Title: LIPK (Lipase member K) in Homo sapiens

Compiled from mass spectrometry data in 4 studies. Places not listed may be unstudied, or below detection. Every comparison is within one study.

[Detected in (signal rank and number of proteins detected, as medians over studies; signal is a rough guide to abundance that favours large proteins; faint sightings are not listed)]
• stratum corneum	no. 1600 of 3500 (1 study)
• organotypic epidermis	no. 3600 of 6700 (1 study)
• skin organoid epidermis	no. 4600 of 7100 (1 study)

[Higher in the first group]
• human 22Rv1 prostate cancer cells vs human RWPE-1 benign prostate epithelial cells; 22Rv1 prostate cancer cells vs benign RWPE-1 cells, both in MEM: 2-fold (n=3)
• human LNCaP prostate cancer cells vs human RWPE-1 benign prostate epithelial cells; LNCaP prostate cancer cells vs benign RWPE-1 cells, both in MEM: 1.9-fold (n=3)
• human PC3 prostate cancer cells vs human RWPE-1 benign prostate epithelial cells; PC3 prostate cancer cells vs benign RWPE-1 cells, both in MEM: 1.7-fold (n=3)